EGM_01267 (Peroxisomal biogenesis factor 19) in Macaca fascicularis

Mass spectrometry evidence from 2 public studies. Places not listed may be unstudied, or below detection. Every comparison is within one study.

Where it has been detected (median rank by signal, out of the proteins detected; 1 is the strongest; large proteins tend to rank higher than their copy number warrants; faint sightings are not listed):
- spinal cord: #2100 of 5200 (1 study)
- cerebral cortex: #2200 of 5300 (1 study)
- liver: #2000 of 4300 (1 study)